== Abl2 (Tyrosine-protein kinase) in Rattus norvegicus ==

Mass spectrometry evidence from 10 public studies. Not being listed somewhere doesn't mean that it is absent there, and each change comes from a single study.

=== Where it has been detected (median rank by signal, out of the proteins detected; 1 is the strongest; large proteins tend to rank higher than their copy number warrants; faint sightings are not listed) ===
- spermatocytes; no. 2100 of 4300 (1 study)
- frontal cortex; no. 2600 of 6700 (1 study)
- hippocampus; no. 2800 of 5600 (5 studies, 2100 to 3700)
- medial amygdala; no. 3200 of 4500 (1 study)
- primitive heart tube; no. 4200 of 7100 (1 study)
- heart primordium; no. 4400 of 7200 (1 study)

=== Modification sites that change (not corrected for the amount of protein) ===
- S768 phosphorylation (F1M0N1): hyperosmotic stress vs untreated, in differentiated rat L6 myotubes: 1.6-fold higher (n=3)